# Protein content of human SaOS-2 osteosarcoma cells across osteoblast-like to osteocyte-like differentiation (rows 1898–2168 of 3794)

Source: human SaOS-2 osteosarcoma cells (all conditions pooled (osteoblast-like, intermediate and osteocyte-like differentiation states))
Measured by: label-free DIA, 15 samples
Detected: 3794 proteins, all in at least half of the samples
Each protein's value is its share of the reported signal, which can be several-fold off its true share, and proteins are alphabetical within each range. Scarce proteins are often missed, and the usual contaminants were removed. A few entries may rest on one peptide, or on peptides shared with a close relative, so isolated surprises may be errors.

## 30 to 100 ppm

| gene | name |
| --- | --- |
| AAAS | Aladin |
| ABCB6 | ATP-binding cassette sub-family B member 6 |
| ABCF2 | ATP-binding cassette sub-family F member 2 |
| ACACA | Acetyl-CoA carboxylase 1 |
| ADO | 2-aminoethanethiol dioxygenase |
| ALAD | Delta-aminolevulinic acid dehydratase |
| AMOTL1 | Angiomotin-like protein 1 |
| AP1G1 | AP-1 complex subunit gamma-1 |
| AP3D1 | AP-3 complex subunit delta-1 |
| AP3M1 | AP-3 complex subunit mu-1 |
| APIP | Methylthioribulose-1-phosphate dehydratase |
| ARHGEF7 | Rho guanine nucleotide exchange factor 7 |
| ARMT1 | Damage-control phosphatase ARMT1 |
| ARSB | Arylsulfatase B |
| ASF1A | Histone chaperone ASF1A |
| ASPH | Aspartyl/asparaginyl beta-hydroxylase |
| ATG16L1 | Autophagy-related protein 16-1 |
| ATP13A2 | Polyamine-transporting ATPase 13A2 |
| ATP2A2 | Sarcoplasmic/endoplasmic reticulum calcium ATPase 2 |
| BCKDHA | 2-oxoisovalerate dehydrogenase subunit alpha, mitochondrial |
| BLOC1S1 | Biogenesis of lysosome-related organelles complex 1 subunit 1 |
| BTN2A1 | Butyrophilin subfamily 2 member A1 |
| BUD13 | BUD13 homolog |
| C11orf68 | UPF0696 protein C11orf68 |
| C2CD5 | C2 domain-containing protein 5 |
| CAMK1D | Calcium/calmodulin-dependent protein kinase type 1D |
| CAND2 | Cullin-associated NEDD8-dissociated protein 2 |
| CASP7 | Caspase-7 |
| CBX8 | Chromobox protein homolog 8 |
| CCAR1 | Cell division cycle and apoptosis regulator protein 1 |
| CCDC93 | Coiled-coil domain-containing protein 93 |
| CCS | Copper chaperone for superoxide dismutase |
| CD36 | Platelet glycoprotein 4 |
| CD9 | CD9 antigen |
| CDC34 | Ubiquitin-conjugating enzyme E2 R1 |
| CDK9 | Cyclin-dependent kinase 9 |
| CDKAL1 | Threonylcarbamoyladenosine tRNA methylthiotransferase |
| CGGBP1 | CGG triplet repeat-binding protein 1 |
| CHD3 | Chromodomain-helicase-DNA-binding protein 3 |
| CHMP2A | Charged multivesicular body protein 2a |
| CHMP3 | Charged multivesicular body protein 3 |
| CKMT1A | Creatine kinase U-type, mitochondrial |
| CLEC11A | C-type lectin domain family 11 member A |
| CMTR1 | Cap-specific mRNA (nucleoside-2'-O-)-methyltransferase 1 |
| CNOT9 | CCR4-NOT transcription complex subunit 9 |
| COL7A1 | Collagen alpha-1(VII) chain |
| COMMD6 | COMM domain-containing protein 6 |
| COPS5 | COP9 signalosome complex subunit 5 |
| CPD | Carboxypeptidase D |
| CPT1A | Carnitine O-palmitoyltransferase 1, liver isoform |
| CROCC | Rootletin |
| CRTC1 | CREB-regulated transcription coactivator 1 |
| CTH | Cystathionine gamma-lyase |
| CWC15 | Spliceosome-associated protein CWC15 homolog |
| CYLD | Ubiquitin carboxyl-terminal hydrolase CYLD |
| DDX31 | ATP-dependent DNA helicase DDX31 |
| DDX41 | Probable ATP-dependent RNA helicase DDX41 |
| DHFR | Dihydrofolate reductase |
| DHX8 | ATP-dependent RNA helicase DHX8 |
| DIPK2A | Divergent protein kinase domain 2A |
| DNAJC10 | DnaJ homolog subfamily C member 10 |
| DPCD | Protein DPCD |
| DPYSL5 | Dihydropyrimidinase-related protein 5 |
| DTD1 | D-aminoacyl-tRNA deacylase 1 |
| DUSP23 | Dual specificity protein phosphatase 23 |
| DYNLT1 | Dynein light chain Tctex-type 1 |
| DYSF | Dysferlin |
| ECM1 | Extracellular matrix protein 1 |
| EDC3 | Enhancer of mRNA-decapping protein 3 |
| EFR3A | Protein EFR3 homolog A |
| EHBP1 | EH domain-binding protein 1 |
| EIF2B2 | Translation initiation factor eIF2B subunit beta |
| EIF2B3 | Translation initiation factor eIF2B subunit gamma |
| EIF4E | Eukaryotic translation initiation factor 4E |
| ELF1 | ETS-related transcription factor Elf-1 |
| EMILIN1 | EMILIN-1 |
| EPHX1 | Epoxide hydrolase 1 |
| EPN1 | Epsin-1 |
| EPS8 | Epidermal growth factor receptor kinase substrate 8 |
| ERLIN2 | Erlin-2 |
| ETNPPL | Ethanolamine-phosphate phospho-lyase |
| EXD2 | Exonuclease 3'-5' domain-containing protein 2 |
| EXOC2 | Exocyst complex component 2 |
| EXOSC3 | Exosome complex component RRP40 |
| FADS2 | Acyl-CoA 6-desaturase |
| FAM114A1 | Protein NOXP20 |
| FASN | Fatty acid synthase |
| FDXR | NADPH:adrenodoxin oxidoreductase, mitochondrial |
| FLYWCH2 | FLYWCH family member 2 |
| FNTA | Protein farnesyltransferase/geranylgeranyltransferase type-1 subunit alpha |
| GEMIN5 | Gem-associated protein 5 |
| GIT1 | ARF GTPase-activating protein GIT1 |
| GJA1 | Gap junction alpha-1 protein |
| GLG1 | Golgi apparatus protein 1 |
| GLMN | Glomulin |
| GPATCH1 | G patch domain-containing protein 1 |
| GPT2 | Alanine aminotransferase 2 |
| GRHPR | Glyoxylate reductase/hydroxypyruvate reductase |
| GRSF1 | G-rich sequence factor 1 |
| GSTP1 | Glutathione S-transferase P |
| GTF3C6 | General transcription factor 3C polypeptide 6 |
| GTPBP6 | Putative GTP-binding protein 6 |
| H6PD | GDH/6PGL endoplasmic bifunctional protein |
| HEXIM1 | Protein HEXIM1 |
| HMGCS1 | Hydroxymethylglutaryl-CoA synthase, cytoplasmic |
| HSD17B8 | (3R)-3-hydroxyacyl-CoA dehydrogenase |
| HSPB8 | Heat shock protein beta-8 |
| HTRA3 | Serine protease HTRA3 |
| IDI1 | Isopentenyl-diphosphate Delta-isomerase 1 |
| IFT25 | Intraflagellar transport protein 25 homolog |
| IGBP1 | Immunoglobulin-binding protein 1 |
| INPPL1 | Phosphatidylinositol 3,4,5-trisphosphate 5-phosphatase 2 |
| IPO9 | Importin-9 |
| ITGA11 | Integrin alpha-11 |
| JPT1 | Jupiter microtubule associated homolog 1 |
| KCTD12 | BTB/POZ domain-containing protein KCTD12 |
| KHDRBS2 | KH domain-containing, RNA-binding, signal transduction-associated protein 2 |
| KIAA2013 | Uncharacterized protein KIAA2013 |
| KIF4A | Chromosome-associated kinesin KIF4A |
| KNTC1 | Kinetochore-associated protein 1 |
| LBH | Protein LBH |
| LEO1 | RNA polymerase-associated protein LEO1 |
| LIX1L | LIX1-like protein |
| LRRC17 | Leucine-rich repeat-containing protein 17 |
| LTV1 | Protein LTV1 homolog |
| MAGEC2 | Melanoma-associated antigen C2 |
| MAP1A | Microtubule-associated protein 1A |
| MAPRE3 | Microtubule-associated protein RP/EB family member 3 |
| MAVS | Mitochondrial antiviral-signaling protein |
| MECR | Enoyl-[acyl-carrier-protein] reductase, mitochondrial |
| MED18 | Mediator of RNA polymerase II transcription subunit 18 |
| MEMO1 | Protein MEMO1 |
| METRNL | Meteorin-like protein |
| MGST3 | Glutathione S-transferase 3, mitochondrial |
| MKI67 | Proliferation marker protein Ki-67 |
| MOCS2 | Molybdopterin synthase sulfur carrier subunit |
| MPST | 3-mercaptopyruvate sulfurtransferase |
| MRFAP1 | MORF4 family-associated protein 1 |
| MRPL10 | Large ribosomal subunit protein uL10m |
| MRPL23 | Large ribosomal subunit protein uL23m |
| MRPL45 | Large ribosomal subunit protein mL45 |
| MRPL9 | Large ribosomal subunit protein bL9m |
| MRPS18A | Large ribosomal subunit protein mL66 |
| MRPS26 | Small ribosomal subunit protein mS26 |
| MTIF2 | Translation initiation factor IF-2, mitochondrial |
| MTOR | Serine/threonine-protein kinase mTOR |
| MXRA8 | Matrix remodeling-associated protein 8 |
| NACC1 | Nucleus accumbens-associated protein 1 |
| NCAPG | Condensin complex subunit 3 |
| NCK2 | Cytoplasmic protein NCK2 |
| NDUFA11 | NADH dehydrogenase [ubiquinone] 1 alpha subcomplex subunit 11 |
| NDUFAF4 | NADH dehydrogenase [ubiquinone] 1 alpha subcomplex assembly factor 4 |
| NDUFB5 | NADH dehydrogenase [ubiquinone] 1 beta subcomplex subunit 5, mitochondrial |
| NELFB | Negative elongation factor B |
| NFS1 | Cysteine desulfurase |
| NLE1 | Notchless protein homolog 1 |
| NRDC | Nardilysin |
| NSDHL | Sterol-4-alpha-carboxylate 3-dehydrogenase, decarboxylating |
| NSFL1C | NSFL1 cofactor p47 |
| NSMCE3 | Non-structural maintenance of chromosomes element 3 homolog |
| NSMCE4A | Non-structural maintenance of chromosomes element 4 homolog A |
| NT5C2 | Cytosolic purine 5'-nucleotidase |
| NTPCR | Cancer-related nucleoside-triphosphatase |
| NUP58 | Nucleoporin p58/p45 |
| OTULIN | Ubiquitin thioesterase otulin |
| PAIP2 | Polyadenylate-binding protein-interacting protein 2 |
| PALM | Paralemmin-1 |
| PARP9 | Protein mono-ADP-ribosyltransferase PARP9 |
| PGM1 | Phosphoglucomutase-1 |
| PHAX | Phosphorylated adapter RNA export protein |
| PHLDB1 | Pleckstrin homology-like domain family B member 1 |
| PIP4K2A | Phosphatidylinositol 5-phosphate 4-kinase type-2 alpha |
| PIP4K2C | Phosphatidylinositol 5-phosphate 4-kinase type-2 gamma |
| PITHD1 | PITH domain-containing protein 1 |
| PITPNB | Phosphatidylinositol transfer protein beta isoform |
| PKIG | cAMP-dependent protein kinase inhibitor gamma |
| PLA2G4A | Cytosolic phospholipase A2 |
| PLEKHO2 | Pleckstrin homology domain-containing family O member 2 |
| PNPLA8 | Calcium-independent phospholipase A2-gamma |
| POLA2 | DNA polymerase alpha subunit B |
| POLR1A | DNA-directed RNA polymerase I subunit RPA1 |
| POLR1G | DNA-directed RNA polymerase I subunit RPA34 |
| POLR2G | DNA-directed RNA polymerase II subunit RPB7 |
| POLR2H | DNA-directed RNA polymerases I, II, and III subunit RPABC3 |
| POLR2J/POLR2J2/POLR2J3 | DNA-directed RNA polymerase II subunit RPB11-a |
| PPP6C | Serine/threonine-protein phosphatase 6 catalytic subunit |
| PRMT6 | Protein arginine N-methyltransferase 6 |
| PRPF39 | Pre-mRNA-processing factor 39 |
| PRPS2 | Ribose-phosphate pyrophosphokinase 2 |
| PTCD3 | Small ribosomal subunit protein mS39 |
| PUM3 | Pumilio homolog 3 |
| PUSL1 | tRNA pseudouridine synthase-like 1 |
| RAB2B | Ras-related protein Rab-2B |
| RBM15B | Putative RNA-binding protein 15B |
| RBM45 | RNA-binding protein 45 |
| REEP5 | Receptor expression-enhancing protein 5 |
| RHOG | Rho-related GTP-binding protein RhoG |
| RNGTT | mRNA-capping enzyme |
| RNMT | mRNA cap guanine-N(7) methyltransferase |
| RPTOR | Regulatory-associated protein of mTOR |
| SCAF8 | SR-related and CTD-associated factor 8 |
| SCARB1 | Scavenger receptor class B member 1 |
| SCLY | Selenocysteine lyase |
| SEC61B | Protein transport protein Sec61 subunit beta |
| SELENON | Selenoprotein N |
| SEPHS1 | Selenide, water dikinase 1 |
| SETD7 | Histone-lysine N-methyltransferase SETD7 |
| SH2B2 | SH2B adapter protein 2 |
| SLC15A4 | Solute carrier family 15 member 4 |
| SLC25A20 | Mitochondrial carnitine/acylcarnitine carrier protein |
| SLC30A9 | Proton-coupled zinc antiporter SLC30A9, mitochondrial |
| SLK | STE20-like serine/threonine-protein kinase |
| SMYD5 | Protein-lysine N-trimethyltransferase SMYD5 |
| SNAP29 | Synaptosomal-associated protein 29 |
| SNX30 | Sorting nexin-30 |
| SPAG9 | C-Jun-amino-terminal kinase-interacting protein 4 |
| SPC25 | Kinetochore protein Spc25 |
| SQSTM1 | Sequestosome-1 |
| SRRT | Serrate RNA effector molecule homolog |
| STARD7 | StAR-related lipid transfer protein 7, mitochondrial |
| STK38 | Serine/threonine-protein kinase 38 |
| STRBP | Spermatid perinuclear RNA-binding protein |
| SUFU | Suppressor of fused homolog |
| SUPV3L1 | ATP-dependent RNA helicase SUPV3L1, mitochondrial |
| SYNM | Synemin |
| TANC1 | Protein TANC1 |
| TARS2 | Threonine--tRNA ligase, mitochondrial |
| TBCC | Tubulin-specific chaperone C |
| TBRG4 | FAST kinase domain-containing protein 4 |
| TENM3 | Teneurin-3 |
| TEX10 | Testis-expressed protein 10 |
| THBS4/COMP | Thrombospondin-4 |
| THYN1 | Thymocyte nuclear protein 1 |
| TIPRL | TIP41-like protein |
| TM9SF3 | Transmembrane 9 superfamily member 3 |
| TMEM115 | Transmembrane protein 115 |
| TMX4 | Thioredoxin-related transmembrane protein 4 |
| TPMT | Thiopurine S-methyltransferase |
| TPX2 | Targeting protein for Xklp2 |
| TRIM26 | Tripartite motif-containing protein 26 |
| TRIM3 | Tripartite motif-containing protein 3 |
| TRIOBP | TRIO and F-actin-binding protein |
| TRIR | Telomerase RNA component interacting RNase |
| TRMT6 | tRNA (adenine(58)-N(1))-methyltransferase non-catalytic subunit TRM6 |
| TRNAU1AP | tRNA selenocysteine 1-associated protein 1 |
| TSN | Translin |
| TUBA1C | Tubulin alpha-1C chain |
| UAP1L1 | UDP-N-acetylhexosamine pyrophosphorylase-like protein 1 |
| UBA52 | Ubiquitin-ribosomal protein eL40 fusion protein |
| UBE3C | Ubiquitin-protein ligase E3C |
| UBE4B | Ubiquitin conjugation factor E4 B |
| UBXN4 | UBX domain-containing protein 4 |
| UNC119B | Protein unc-119 homolog B |
| USP15 | Ubiquitin carboxyl-terminal hydrolase 15 |
| USP48 | Ubiquitin carboxyl-terminal hydrolase 48 |
| VAC14 | Protein VAC14 homolog |
| VAPB | Vesicle-associated membrane protein-associated protein B/C |
| VPS13A | Intermembrane lipid transfer protein VPS13A |
| VPS13C | Intermembrane lipid transfer protein VPS13C |
| VPS52 | Vacuolar protein sorting-associated protein 52 homolog |
| WASH3P/WASH2P | Putative WAS protein family homolog 3 |
| WDR13 | WD repeat-containing protein 13 |
| WDR75 | WD repeat-containing protein 75 |
| WDR91 | WD repeat-containing protein 91 |
| YARS2 | Tyrosine--tRNA ligase, mitochondrial |
| YES1 | Tyrosine-protein kinase Yes |
| YTHDF3 | YTH domain-containing family protein 3 |
| ZC3H13 | Zinc finger CCCH domain-containing protein 13 |
| ZFP91 | E3 ubiquitin-protein ligase ZFP91 |
| ZNHIT6 | Box C/D snoRNA protein 1 |
| ZZZ3 | ZZ-type zinc finger-containing protein 3 |